# Proteins captured by an anti-Drp1 nanobody (D63) versus a GFP nanobody control from human HEK293 cell lysate

Drp1 (gene DNM1L) is a dynamin-related GTPase that assembles on the mitochondrial outer membrane, and on peroxisomes, to drive their division. Alpaca-derived single-domain antibodies (nanobodies) raised against human Drp1 were coupled to beads and used to pull endogenous Drp1 and associated proteins out of detergent-soluble HEK293 cell lysate. A bead-coupled GFP nanobody, which has no target in these cells, served as the control for proteins that stick non-specifically to the matrix.

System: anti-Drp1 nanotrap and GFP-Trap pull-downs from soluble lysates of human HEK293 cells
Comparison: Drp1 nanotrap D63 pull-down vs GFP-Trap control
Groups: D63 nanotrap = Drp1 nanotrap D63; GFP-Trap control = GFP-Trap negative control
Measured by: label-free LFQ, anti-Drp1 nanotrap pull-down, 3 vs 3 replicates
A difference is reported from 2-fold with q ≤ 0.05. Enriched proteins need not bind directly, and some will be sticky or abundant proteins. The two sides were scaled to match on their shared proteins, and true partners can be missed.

Of 743 proteins compared, 43 were enriched.

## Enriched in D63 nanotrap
IPO11 — 5.5-fold
AIFM1 — 5.4-fold
ELOB — 4.2-fold
VAMP3 — 3.8-fold
ELOC — 3.8-fold
PCMT1 — 3.6-fold
HDAC6 — 3-fold
DCAF7 — 2.9-fold
ZNRD2 — 2.9-fold
UQCRB — 2.8-fold
XPO5 — 2.8-fold
TMEM9 — 2.8-fold
DDRGK1 — 2.7-fold
TNPO1 — 2.7-fold
VIM — 2.6-fold
ATP5MK — 2.5-fold
DAD1 — 2.4-fold
BCAP31 — 2.4-fold
PPP2R1B — 2.3-fold
GOLM1 — 2.3-fold
ZC3H14 — 2.3-fold
PGRMC2 — 2.2-fold
RPSA/RPSA2 — 2.2-fold
SYNGR2 — 2.2-fold
STX8 — 2.1-fold
SEC61B — 2.1-fold
BSG — 2.1-fold
EMD — 2.1-fold
COX4I1 — 2.1-fold
TMEM14C — 2-fold
ATP5ME — 2-fold

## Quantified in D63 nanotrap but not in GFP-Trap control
DNM1L — 3/3 replicates
GFUS — 3/3 replicates
TIMM10B — 3/3 replicates
CUTA — 3/3 replicates
HSDL2 — 3/3 replicates
TMED1 — 3/3 replicates
TJP1 — 3/3 replicates
RIOX1 — 3/3 replicates
XPO7 — 3/3 replicates
TRIM9 — 3/3 replicates
STK39 — 3/3 replicates
CISD1 — 3/3 replicates

Drp1 itself was detected only with the Drp1 nanobody. Co-enriched proteins include HDAC6, a previously reported Drp1 partner, and the peroxisomal enzyme HSDL2, which fits Drp1's role in peroxisome fission. Many ER and mitochondrial membrane proteins (BCAP31, SEC61B, DAD1, UQCRB, AIFM1) also appear; they may have been carried along on detergent-solubilised membrane fragments rather than binding Drp1 directly. The three replicates per group are technical repeats of pull-downs from a single cell line, not independent biological samples.